Title: Protein composition of crosslinked chromatin input from pre-ALT mouse stem cells (1 to 238 of 4284)

Mouse stem cells, here in the state before they adopt alternative lengthening of telomeres (ALT), were crosslinked with formaldehyde, and their chromatin was sheared by sonication and cleared on a size-exclusion column. This material is the input for Proteomics of Isolated Chromatin segments (PICh), in which telomeric chromatin is later captured with a probe against the telomeric repeat. ALT is a telomerase-independent way of maintaining telomeres that relies on recombination between telomeric sequences.

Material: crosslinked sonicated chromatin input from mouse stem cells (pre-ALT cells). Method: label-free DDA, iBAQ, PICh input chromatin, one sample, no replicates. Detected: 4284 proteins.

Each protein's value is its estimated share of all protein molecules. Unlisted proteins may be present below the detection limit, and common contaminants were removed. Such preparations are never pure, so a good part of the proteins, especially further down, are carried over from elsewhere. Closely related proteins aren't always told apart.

1. H4c1 – Histone H4 [P62806]	90000 ppm, annotated in: nucleus and chromosome
2. H2bc7/H2bc4/H2bc9/… – Histone H2B type 1-F/J/L [P10853]	75000 ppm, annotated in: nucleus and chromosome
3. H2ax – Histone H2AX [P27661]	33000 ppm, annotated in: nucleus and chromosome
4. Actg1/Actb – Actin, cytoplasmic 2 [P63260]	31000 ppm, annotated in: cytoplasm and cytoskeleton
5. Prdx1 – Peroxiredoxin-1 [P35700]	18000 ppm, annotated in: cytoplasm
6. Eef1a1/Eef1a2 – Elongation factor 1-alpha 1 [P10126]	18000 ppm, annotated in: cytoplasm and nucleus
7. Hsp90ab1 – Heat shock protein HSP 90-beta [P11499]	17000 ppm, annotated in: cytoplasm and melanosome
8. H1-3 – Histone H1.3 [P43277]	14000 ppm, annotated in: nucleus and chromosome
9. Rps27a/Uba52/Ubb/… – Ubiquitin-ribosomal protein eS31 fusion protein [P62983]	14000 ppm, annotated in: cytoplasm and nucleus
10. Gapdh – Glyceraldehyde-3-phosphate dehydrogenase [P16858]	13000 ppm, annotated in: cytoplasm and cytosol
11. Rps25 – Small ribosomal subunit protein eS25 [P62852]	11000 ppm, annotated in: cytoplasm
12. Rps14 – Small ribosomal subunit protein uS11 [P62264]	9500 ppm, annotated in: cytoplasm and nucleus
13. Sumo2 – Small ubiquitin-related modifier 2 [P61957]	9300 ppm, annotated in: nucleus and pml body
14. Hspa8 – Heat shock cognate 71 kDa protein [P63017]	9000 ppm, annotated in: cytoplasm and melanosome
15. Rpl22 – Large ribosomal subunit protein eL22 [P67984]	8100 ppm, annotated in: cytoplasm
16. Rps9 – Small ribosomal subunit protein uS4 [Q6ZWN5]	8000 ppm, annotated in: cytoplasm and nucleus
17. Ran – GTP-binding nuclear protein Ran [P62827]	8000 ppm, annotated in: nucleus and cytoplasm
18. H3c1/H3c2 – Histone H3.1 [P68433]	7700 ppm, annotated in: nucleus and chromosome
19. Rpl23a – Large ribosomal subunit protein uL23 [P62751]	7700 ppm, annotated in: cytoplasm and nucleus
20. Ppia – Peptidyl-prolyl cis-trans isomerase A [P17742]	7100 ppm, annotated in: cytoplasm and secreted
21. Rpl31 – Large ribosomal subunit protein eL31 [P62900]	6600 ppm, annotated in: cytoplasm
22. Rps19 – Small ribosomal subunit protein eS19 [Q9CZX8]	6600 ppm, annotated in: cytoplasm and nucleus
23. Rps28 – Small ribosomal subunit protein eS28 [P62858]	6500 ppm, annotated in: cytoplasm and cytosol
24. Hsp90aa1 – Heat shock protein HSP 90-alpha [P07901]	6000 ppm, annotated in: nucleus and cytoplasm
25. Tuba1c/Tuba1b/Tuba8 – Tubulin alpha-1C chain [P68373]	5700 ppm, annotated in: cytoplasm and cytoskeleton
26. Ywhae – 14-3-3 protein epsilon [P62259]	5500 ppm, annotated in: nucleus and cytoplasm
27. Pkm – Pyruvate kinase PKM [P52480]	5400 ppm, annotated in: cytoplasm and nucleus
28. Rpl10a – Large ribosomal subunit protein uL1 [P53026]	5300 ppm, annotated in: cytoplasm
29. H1-1 – Histone H1.1 [P43275]	5200 ppm, annotated in: nucleus and chromosome
30. Rps4x – Small ribosomal subunit protein eS4 [P62702]	5200 ppm, annotated in: cytoplasm and nucleus
31. Rps18 – Small ribosomal subunit protein uS13 [P62270]	5100 ppm, annotated in: cytoplasm
32. Tubb4b/Tubb4a – Tubulin beta-4B chain [P68372]	5100 ppm, annotated in: cytoplasm and cytoskeleton
33. Rpl34 – Large ribosomal subunit protein eL34 [Q9D1R9]	5000 ppm, annotated in: cytoplasm and cytosol
34. Rpl8 – Large ribosomal subunit protein uL2 [P62918]	4900 ppm, annotated in: cytoplasm
35. Rpl13 – Large ribosomal subunit protein eL13 [P47963]	4700 ppm, annotated in: cytoplasm
36. Hspe1 – 10 kDa heat shock protein, mitochondrial [Q64433]	4700 ppm, annotated in: mitochondrion
37. Rpl6 – Large ribosomal subunit protein eL6 [P47911]	4600 ppm, annotated in: cytoplasm and cytosol
38. Cfl1 – Cofilin-1 [P18760]	4600 ppm, annotated in: nucleus and cytoplasm
39. Rps3 – Small ribosomal subunit protein uS3 [P62908]	4500 ppm, annotated in: cytoplasm and nucleus
40. Rps16 – Small ribosomal subunit protein uS9 [P14131]	4500 ppm, annotated in: cytoplasm and nucleus
41. Eif4a1 – Eukaryotic initiation factor 4A-I [P60843]	4400 ppm, annotated in: cytoplasm and perinuclear region
42. Rpl7a – Large ribosomal subunit protein eL8 [P12970]	4400 ppm, annotated in: cytoplasm
43. Ldha – L-lactate dehydrogenase A chain [P06151]	4300 ppm, annotated in: cytoplasm
44. Actbl2 – Beta-actin-like protein 2 [Q8BFZ3]	4000 ppm, annotated in: cytoplasm and cytoskeleton
45. Rps8 – Small ribosomal subunit protein eS8 [P62242]	3900 ppm, annotated in: cytoplasm and membrane
46. Rpl27 – Large ribosomal subunit protein eL27 [P61358]	3900 ppm, annotated in: cytoplasm and cytosol
47. Rps3a – Small ribosomal subunit protein eS1 [P97351]	3900 ppm, annotated in: cytoplasm and nucleus
48. Eno1 – Alpha-enolase [P17182]	3900 ppm, annotated in: cytoplasm and cell membrane
49. Rpsa – Small ribosomal subunit protein uS2 [P14206]	3800 ppm, annotated in: cell membrane and cytoplasm
50. Aldoa – Fructose-bisphosphate aldolase A [P05064]	3600 ppm, annotated in: cytoplasm and myofibril
51. Atp5f1a – ATP synthase F(1) complex subunit alpha, mitochondrial [Q03265]	3600 ppm, annotated in: mitochondrion and cell membrane
52. Npm1 – Nucleophosmin [Q61937]	3600 ppm, annotated in: nucleus and nucleolus
53. Rpl29 – Large ribosomal subunit protein eL29 [P47915]	3600 ppm, annotated in: cytoplasm
54. Rpl35a – Large ribosomal subunit protein eL33 [O55142]	3600 ppm, annotated in: cytoplasm
55. Ncl – Nucleolin [P09405]	3600 ppm, annotated in: nucleus and nucleolus
56. Rpl11 – Large ribosomal subunit protein uL5 [Q9CXW4]	3500 ppm, annotated in: nucleus and nucleolus
57. Rpl35 – Large ribosomal subunit protein uL29 [Q6ZWV7]	3500 ppm, annotated in: cytoplasm
58. Rpl27a – Large ribosomal subunit protein uL15 [P14115]	3500 ppm, annotated in: cytoplasm
59. Rps11 – Small ribosomal subunit protein uS17 [P62281]	3400 ppm, annotated in: cytoplasm and nucleus
60. Rpl30 – Large ribosomal subunit protein eL30 [P62889]	3200 ppm, annotated in: cytoplasm
61. Rps13 – Small ribosomal subunit protein uS15 [P62301]	3000 ppm, annotated in: cytoplasm and nucleus
62. Txn – Thioredoxin [P10639]	3000 ppm, annotated in: nucleus and cytoplasm
63. Prdx4 – Peroxiredoxin-4 [O08807]	3000 ppm, annotated in: cytoplasm and endoplasmic reticulum
64. Rpl26 – Large ribosomal subunit protein uL24 [P61255]	3000 ppm, annotated in: cytoplasm
65. Set – Protein SET [Q9EQU5]	3000 ppm, annotated in: cytoplasm and cytosol
66. Sfn – 14-3-3 protein sigma [O70456]	2900 ppm, annotated in: cytoplasm and nucleus
67. Hspd1 – 60 kDa heat shock protein, mitochondrial [P63038]	2900 ppm, annotated in: mitochondrion
68. Ywhaz – 14-3-3 protein zeta/delta [P63101]	2800 ppm, annotated in: cytoplasm and melanosome
69. Nme2 – Nucleoside diphosphate kinase B [Q01768]	2700 ppm, annotated in: cytoplasm and cell projection
70. Eef1g – Elongation factor 1-gamma [Q9D8N0]	2600 ppm
71. Rpl7 – Large ribosomal subunit protein uL30 [P14148]	2500 ppm, annotated in: cytoplasm
72. Eef2 – Elongation factor 2 [P58252]	2500 ppm, annotated in: cytoplasm and nucleus
73. Hnrnpab – Heterogeneous nuclear ribonucleoprotein A/B [Q99020]	2500 ppm, annotated in: nucleus and cytoplasm
74. Rpl18 – Large ribosomal subunit protein eL18 [P35980]	2500 ppm, annotated in: cytoplasm and cytosol
75. Rpl28 – Large ribosomal subunit protein eL28 [P41105]	2500 ppm, annotated in: cytoplasm
76. Rack1 – Small ribosomal subunit protein RACK1 [P68040]	2400 ppm, annotated in: cell membrane and cytoplasm
77. Rpl36a – Large ribosomal subunit protein eL42 [P83882]	2300 ppm, annotated in: cytoplasm
78. Rps21 – Small ribosomal subunit protein eS21 [Q9CQR2]	2300 ppm, annotated in: cytoplasm and cytosol
79. Rps15a – Small ribosomal subunit protein uS8 [P62245]	2300 ppm, annotated in: cytoplasm and nucleus
80. Fkbp1a – Peptidyl-prolyl cis-trans isomerase FKBP1A [P26883]	2300 ppm, annotated in: cytoplasm and cytosol
81. Rpl15 – Large ribosomal subunit protein eL15 [Q9CZM2]	2200 ppm, annotated in: cytoplasm
82. H1-5 – Histone H1.5 [P43276]	2100 ppm, annotated in: nucleus and chromosome
83. Nme1 – Nucleoside diphosphate kinase A [P15532]	2100 ppm, annotated in: cytoplasm and nucleus
84. Slc25a5 – ADP/ATP translocase 2 [P51881]	2100 ppm, annotated in: mitochondrion and membrane
85. Cct8 – T-complex protein 1 subunit theta [P42932]	2100 ppm, annotated in: cytoplasm and cytoskeleton
86. Cct6a – T-complex protein 1 subunit zeta [P80317]	2000 ppm, annotated in: cytoplasm
87. Eef1d – Elongation factor 1-delta [P57776]	2000 ppm, annotated in: nucleus
88. Rps12 – Small ribosomal subunit protein eS12 [P63323]	2000 ppm, annotated in: nucleus and nucleolus
89. Rps6 – Small ribosomal subunit protein eS6 [P62754]	2000 ppm, annotated in: cytoplasm and nucleus
90. Rpl13a – Large ribosomal subunit protein uL13 [P19253]	1900 ppm, annotated in: cytoplasm
91. Hnrnpa2b1 – Heterogeneous nuclear ribonucleoproteins A2/B1 [O88569]	1900 ppm, annotated in: nucleus and nucleoplasm
92. Pfn1 – Profilin-1 [P62962]	1900 ppm, annotated in: cytoplasm and cytoskeleton
93. Snrpd3 – Small nuclear ribonucleoprotein Sm D3 [P62320]	1800 ppm, annotated in: cytoplasm and cytosol
94. Pa2g4 – Proliferation-associated protein 2G4 [P50580]	1800 ppm, annotated in: cytoplasm and nucleus
95. Atp5f1b – ATP synthase F(1) complex catalytic subunit beta, mitochondrial [P56480]	1700 ppm, annotated in: mitochondrion
96. Psmb6 – Proteasome subunit beta type-6 [Q60692]	1700 ppm, annotated in: cytoplasm and nucleus
97. Rpl23 – Large ribosomal subunit protein uL14 [P62830]	1700 ppm, annotated in: cytoplasm
98. Rplp0 – Large ribosomal subunit protein uL10 [P14869]	1700 ppm, annotated in: nucleus and cytoplasm
99. Mdh2 – Malate dehydrogenase, mitochondrial [P08249]	1700 ppm, annotated in: mitochondrion
100. Hint1 – Adenosine 5'-monophosphoramidase HINT1 [P70349]	1700 ppm, annotated in: cytoplasm and nucleus
101. Rps24 – Small ribosomal subunit protein eS24 [P62849]	1700 ppm, annotated in: cytoplasm and nucleus
102. Cox6c – Cytochrome c oxidase subunit 6C [Q9CPQ1]	1700 ppm, annotated in: mitochondrion
103. Trim28 – Transcription intermediary factor 1-beta [Q62318]	1600 ppm, annotated in: nucleus
104. Rpl3 – Large ribosomal subunit protein uL3 [P27659]	1600 ppm, annotated in: nucleus and nucleolus
105. Rpl5 – Large ribosomal subunit protein uL18 [P47962]	1600 ppm, annotated in: cytoplasm and nucleus
106. Eef1b – Elongation factor 1-beta [O70251]	1600 ppm
107. Sub1 – Activated RNA polymerase II transcriptional coactivator p15 [P11031]	1600 ppm, annotated in: nucleus
108. Cct4 – T-complex protein 1 subunit delta [P80315]	1600 ppm, annotated in: cytoplasm and melanosome
109. Rps27 – Small ribosomal subunit protein eS27 [Q6ZWU9]	1600 ppm, annotated in: cytoplasm and nucleus
110. Ahcy – Adenosylhomocysteinase [P50247]	1600 ppm, annotated in: cytoplasm and melanosome
111. Cct7 – T-complex protein 1 subunit eta [P80313]	1600 ppm, annotated in: cytoplasm
112. Rpl24 – Large ribosomal subunit protein eL24 [Q8BP67]	1500 ppm, annotated in: cytoplasm
113. H1-4 – Histone H1.4 [P43274]	1500 ppm, annotated in: nucleus and chromosome
114. Rpl4 – Large ribosomal subunit protein uL4 [Q9D8E6]	1500 ppm, annotated in: cytoplasm
115. Rps5 – Small ribosomal subunit protein uS7 [P97461]	1500 ppm, annotated in: cytoplasm and nucleus
116. Prdx2 – Peroxiredoxin-2 [Q61171]	1500 ppm, annotated in: cytoplasm
117. Rpl17 – Large ribosomal subunit protein uL22 [Q9CPR4]	1500 ppm, annotated in: cytoplasm
118. Rpl12 – Large ribosomal subunit protein uL11 [P35979]	1500 ppm, annotated in: cytoplasm
119. Serbp1 – SERPINE1 mRNA-binding protein 1 [Q9CY58]	1500 ppm, annotated in: cytoplasm and nucleus
120. Tkt – Transketolase [P40142]	1500 ppm
121. Pcna – Proliferating cell nuclear antigen [P17918]	1500 ppm, annotated in: nucleus
122. Rps27l – Small ribosomal subunit protein eS27-like [Q6ZWY3]	1500 ppm
123. Srsf2 – Serine/arginine-rich splicing factor 2 [Q62093]	1400 ppm, annotated in: nucleus and nucleoplasm
124. Srp72 – Signal recognition particle subunit SRP72 [F8VQC1]	1400 ppm
125. Rpl36 – Large ribosomal subunit protein eL36 [P47964]	1400 ppm, annotated in: cytoplasm and cytosol
126. Eif4a3 – Eukaryotic initiation factor 4A-III [Q91VC3]	1400 ppm, annotated in: nucleus and cytoplasm
127. Rpl21 – Large ribosomal subunit protein eL21 [O09167]	1300 ppm, annotated in: cytoplasm and cytosol
128. Stmn1 – Stathmin [P54227]	1200 ppm, annotated in: cytoplasm and cytoskeleton
129. Hnrnpa3 – Heterogeneous nuclear ribonucleoprotein A3 [Q8BG05]	1200 ppm, annotated in: nucleus
130. Nono – Non-POU domain-containing octamer-binding protein [Q99K48]	1200 ppm, annotated in: nucleus and nucleolus
131. Hnrnpa1 – Heterogeneous nuclear ribonucleoprotein A1 [P49312]	1200 ppm, annotated in: nucleus and cytoplasm
132. Tubb5 – Tubulin beta-5 chain [P99024]	1200 ppm, annotated in: cytoplasm and cytoskeleton
133. Cct5 – T-complex protein 1 subunit epsilon [P80316]	1200 ppm, annotated in: cytoplasm and cytoskeleton
134. Ddx5 – Probable ATP-dependent RNA helicase DDX5 [Q61656]	1200 ppm, annotated in: nucleus and nucleolus
135. Pcbp1 – Poly(rC)-binding protein 1 [P60335]	1200 ppm, annotated in: nucleus and cytoplasm
136. Sarnp – SAP domain-containing ribonucleoprotein [Q9D1J3]	1200 ppm, annotated in: nucleus
137. Rps2 – Small ribosomal subunit protein uS5 [P25444]	1100 ppm, annotated in: cytoplasm and nucleus
138. Hnrnpu – Heterogeneous nuclear ribonucleoprotein U [Q8VEK3]	1100 ppm, annotated in: nucleus and chromosome
139. Myl12b/Myl9 – Myosin regulatory light chain 12B [Q3THE2]	1100 ppm
140. Gtf2h2 – General transcription factor IIH subunit 2 [Q9JIB4]	1100 ppm, annotated in: nucleus
141. Erh – Enhancer of rudimentary homolog [P84089]	1100 ppm, annotated in: nucleus
142. Hspb1 – Heat shock protein beta-1 [P14602]	1100 ppm, annotated in: cytoplasm and nucleus
143. Stip1 – Stress-induced-phosphoprotein 1 [Q60864]	1100 ppm, annotated in: cytoplasm and nucleus
144. Ranbp1 – Ran-specific GTPase-activating protein [P34022]	1100 ppm
145. Cct3 – T-complex protein 1 subunit gamma [P80318]	1100 ppm, annotated in: cytoplasm
146. Sod1 – Superoxide dismutase [Cu-Zn] [P08228]	1100 ppm, annotated in: cytoplasm and nucleus
147. St13 – Hsc70-interacting protein [Q99L47]	1100 ppm, annotated in: cytoplasm
148. Akr1b1 – Aldo-keto reductase family 1 member B1 [P45376]	1000 ppm, annotated in: cytoplasm
149. Tcp1 – T-complex protein 1 subunit alpha [P11983]	1000 ppm, annotated in: cytoplasm and cytosol
150. Rplp2 – Large ribosomal subunit protein P2 [P99027]	1000 ppm
151. Pgam1 – Phosphoglycerate mutase 1 [Q9DBJ1]	1000 ppm
152. Hnrnpk – Heterogeneous nuclear ribonucleoprotein K [P61979]	1000 ppm, annotated in: cytoplasm and nucleus
153. Rps10 – Small ribosomal subunit protein eS10 [P63325]	1000 ppm, annotated in: cytoplasm and nucleus
154. Fkbp4 – Peptidyl-prolyl cis-trans isomerase FKBP4 [P30416]	1000 ppm, annotated in: cytoplasm and cytosol
155. Phb1 – Prohibitin 1 [P67778]	1000 ppm, annotated in: mitochondrion and nucleus
156. Kpna2 – Importin subunit alpha-1 [P52293]	990 ppm, annotated in: cytoplasm and nucleus
157. Impdh2 – Inosine-5'-monophosphate dehydrogenase 2 [P24547]	990 ppm, annotated in: cytoplasm and nucleus
158. Mdh1 – Malate dehydrogenase, cytoplasmic [P14152]	980 ppm, annotated in: cytoplasm and cytosol
159. Srsf6 – Serine/arginine-rich splicing factor 6 [Q3TWW8]	980 ppm, annotated in: nucleus
160. Rpl38 – Large ribosomal subunit protein eL38 [Q9JJI8]	970 ppm, annotated in: cytoplasm
161. Srsf1 – Serine/arginine-rich splicing factor 1 [Q6PDM2]	970 ppm, annotated in: cytoplasm and nucleus
162. Igf2bp1 – Insulin-like growth factor 2 mRNA-binding protein 1 [O88477]	950 ppm, annotated in: nucleus and cytoplasm
163. Hsp90b1 – Endoplasmin [P08113]	940 ppm, annotated in: endoplasmic reticulum and sarcoplasmic reticulum lumen
164. Rps20 – Small ribosomal subunit protein uS10 [P60867]	930 ppm, annotated in: cytoplasm
165. Lmnb1 – Lamin-B1 [P14733]	920 ppm, annotated in: nucleus
166. Ube2d3 – Ubiquitin-conjugating enzyme E2 D3 [P61079]	920 ppm, annotated in: cell membrane and endosome membrane
167. Nudc – Nuclear migration protein nudC [O35685]	910 ppm, annotated in: cytoplasm and cytoskeleton
168. Tpm3-rs7 – Tropomyosin 3, related sequence 7 [D3Z2H9]	880 ppm
169. Pabpc1 – Polyadenylate-binding protein 1 [P29341]	880 ppm, annotated in: cytoplasm and stress granule
170. Kpnb1 – Importin subunit beta-1 [P70168]	870 ppm, annotated in: cytoplasm and nucleus
171. Hmgb2 – High mobility group protein B2 [P30681]	870 ppm, annotated in: nucleus and chromosome
172. Pebp1 – Phosphatidylethanolamine-binding protein 1 [P70296]	860 ppm, annotated in: cytoplasm
173. Srsf3 – Serine/arginine-rich splicing factor 3 [P84104]	860 ppm, annotated in: nucleus and cytoplasm
174. Cct2 – T-complex protein 1 subunit beta [P80314]	850 ppm, annotated in: cytoplasm
175. Pgk1 – Phosphoglycerate kinase 1 [P09411]	850 ppm, annotated in: cytoplasm and cytosol
176. Hspa4 – Heat shock 70 kDa protein 4 [Q61316]	850 ppm, annotated in: cytoplasm
177. Psma4 – Proteasome subunit alpha type-4 [Q9R1P0]	830 ppm, annotated in: cytoplasm and nucleus
178. Adh5 – Alcohol dehydrogenase class-3 [P28474]	830 ppm, annotated in: cytoplasm
179. Eif3e – Eukaryotic translation initiation factor 3 subunit E [P60229]	820 ppm, annotated in: cytoplasm and nucleus
180. Psma7 – Proteasome subunit alpha type-7 [Q9Z2U0]	820 ppm, annotated in: cytoplasm and nucleus
181. H1-2 – Histone H1.2 [P15864]	810 ppm, annotated in: nucleus and chromosome
182. Prpf19 – Pre-mRNA-processing factor 19 [Q99KP6]	810 ppm, annotated in: nucleus and nucleoplasm
183. Vdac1 – Non-selective voltage-gated ion channel VDAC1 [Q60932]	800 ppm, annotated in: mitochondrion and cell membrane
184. Hspa9 – Stress-70 protein, mitochondrial [P38647]	790 ppm, annotated in: mitochondrion and nucleus
185. Psmb4 – Proteasome subunit beta type-4 [P99026]	790 ppm, annotated in: cytoplasm and nucleus
186. Hnrnpm – Heterogeneous nuclear ribonucleoprotein M [Q9D0E1]	790 ppm, annotated in: nucleus
187. Atp5po – ATP synthase peripheral stalk subunit OSCP, mitochondrial [Q9DB20]	780 ppm, annotated in: mitochondrion
188. Pcbp2 – Poly(rC)-binding protein 2 [Q61990]	780 ppm, annotated in: nucleus and cytoplasm
189. Ywhah – 14-3-3 protein eta [P68510]	780 ppm, annotated in: cytoplasm
190. Elavl1 – ELAV-like protein 1 [P70372]	780 ppm, annotated in: cytoplasm and nucleus
191. Ctbp2 – C-terminal-binding protein 2 [P56546]	770 ppm, annotated in: nucleus and synapse
192. Sfpq – Splicing factor, proline- and glutamine-rich [Q8VIJ6]	760 ppm, annotated in: nucleus and cytoplasm
193. Snrpd2 – Small nuclear ribonucleoprotein Sm D2 [P62317]	760 ppm, annotated in: cytoplasm and cytosol
194. Rbmxl1 – RNA binding motif protein, X-linked-like-1 [Q91VM5]	760 ppm, annotated in: nucleus
195. Rpl22l1 – Ribosomal protein eL22-like 1 [Q9D7S7]	750 ppm
196. P4hb – Protein disulfide-isomerase [P09103]	740 ppm, annotated in: endoplasmic reticulum and melanosome
197. Vdac2 – Non-selective voltage-gated ion channel VDAC2 [Q60930]	740 ppm, annotated in: mitochondrion and membrane
198. Lsm6 – U6 snRNA-associated Sm-like protein LSm6 [P62313]	730 ppm, annotated in: cytoplasm and nucleus
199. Psma3 – Proteasome subunit alpha type-3 [O70435]	730 ppm, annotated in: cytoplasm and nucleus
200. Psmb1 – Proteasome subunit beta type-1 [O09061]	730 ppm, annotated in: cytoplasm and nucleus
201. Got2 – Aspartate aminotransferase, mitochondrial [P05202]	720 ppm, annotated in: mitochondrion and cell membrane
202. Hnrnpf – Heterogeneous nuclear ribonucleoprotein F [Q9Z2X1]	720 ppm, annotated in: nucleus and nucleoplasm
203. Hnrnpl – Heterogeneous nuclear ribonucleoprotein L [Q8R081]	720 ppm, annotated in: nucleus and nucleoplasm
204. Kars1 – Lysine--tRNA ligase [Q99MN1]	710 ppm, annotated in: cytoplasm and cytosol
205. Ssbp1 – Single-stranded DNA-binding protein, mitochondrial [Q9CYR0]	710 ppm, annotated in: mitochondrion
206. Tdh – L-threonine 3-dehydrogenase, mitochondrial [Q8K3F7]	700 ppm, annotated in: mitochondrion
207. Anp32a – Acidic leucine-rich nuclear phosphoprotein 32 family member A [O35381]	690 ppm, annotated in: nucleus and cytoplasm
208. Aars1 – Alanine--tRNA ligase, cytoplasmic [Q8BGQ7]	690 ppm, annotated in: cytoplasm and nucleus
209. Srsf7 – Serine/arginine-rich splicing factor 7 [Q8BL97]	670 ppm, annotated in: nucleus and cytoplasm
210. Psma6 – Proteasome subunit alpha type-6 [Q9QUM9]	670 ppm, annotated in: cytoplasm and nucleus
211. Psat1 – Phosphoserine aminotransferase [Q99K85]	670 ppm
212. Phgdh – D-3-phosphoglycerate dehydrogenase [Q61753]	670 ppm
213. Rps23 – Small ribosomal subunit protein uS12 [P62267]	660 ppm, annotated in: cytoplasm and cytosol
214. Ube2v1 – Ubiquitin-conjugating enzyme E2 variant 1 [Q9CZY3]	660 ppm, annotated in: nucleus
215. Eif2s1 – Eukaryotic translation initiation factor 2 subunit 1 [Q6ZWX6]	660 ppm, annotated in: cytoplasm and stress granule
216. Arhgdia – Rho GDP-dissociation inhibitor 1 [Q99PT1]	660 ppm, annotated in: cytoplasm
217. Rab1a – Ras-related protein Rab-1A [P62821]	650 ppm, annotated in: Golgi and endoplasmic reticulum
218. Elob – Elongin-B [P62869]	640 ppm, annotated in: nucleus
219. Ppib – Peptidyl-prolyl cis-trans isomerase B [P24369]	630 ppm, annotated in: endoplasmic reticulum and melanosome
220. Clta – Clathrin light chain A [O08585]	620 ppm, annotated in: cytoplasmic vesicle membrane and membrane
221. Cdk1 – Cyclin-dependent kinase 1 [P11440]	620 ppm, annotated in: nucleus and cytoplasm
222. Hars1 – Histidine--tRNA ligase, cytoplasmic [Q61035]	610 ppm, annotated in: cytoplasm
223. Dstn – Destrin [Q9R0P5]	610 ppm
224. Rpl37a – Large ribosomal subunit protein eL43 [P61514]	610 ppm, annotated in: cytoplasm
225. Rbbp4 – Histone-binding protein RBBP4 [Q60972]	600 ppm, annotated in: nucleus and chromosome
226. Pdia3 – Protein disulfide-isomerase A3 [P27773]	600 ppm, annotated in: endoplasmic reticulum and melanosome
227. Myef2 – Myelin expression factor 2 [Q8C854]	600 ppm, annotated in: nucleus
228. Rpl14 – Large ribosomal subunit protein eL14 [Q9CR57]	600 ppm, annotated in: cytoplasm
229. Anp32b – Acidic leucine-rich nuclear phosphoprotein 32 family member B [Q9EST5]	580 ppm, annotated in: nucleus
230. Park7 – Parkinson disease protein 7 homolog [Q99LX0]	580 ppm, annotated in: cell membrane and cytoplasm
231. Ruvbl2 – RuvB-like 2 [Q9WTM5]	580 ppm, annotated in: nucleus and nucleoplasm
232. Rbm3 – RNA-binding protein 3 [O89086]	580 ppm, annotated in: nucleus and cytoplasm
233. Hnrnpc – Heterogeneous nuclear ribonucleoproteins C1/C2 [Q9Z204]	580 ppm, annotated in: nucleus
234. Fus – RNA-binding protein FUS [P56959]	570 ppm, annotated in: nucleus
235. Cbx3 – Chromobox protein homolog 3 [P23198]	570 ppm, annotated in: nucleus
236. Pgd – 6-phosphogluconate dehydrogenase, decarboxylating [Q9DCD0]	560 ppm, annotated in: cytoplasm
237. Ppid – Peptidyl-prolyl cis-trans isomerase D [Q9CR16]	560 ppm, annotated in: cytoplasm and nucleus
238. Cacybp – Calcyclin-binding protein [Q9CXW3]	560 ppm, annotated in: nucleus and cytoplasm

Core histones H4 and H2B lead the list, followed by H2AX and the linker histone H1.3; H3.1 and the linker histone H1.1 rank lower, as expected for a chromatin preparation. Ribosomal proteins, actin, tubulins, chaperones and glycolytic enzymes are also abundant, so this crude crosslinked input carries much cytoplasmic material besides chromatin. Values are each protein's share of total iBAQ intensity in the sample, not absolute amounts.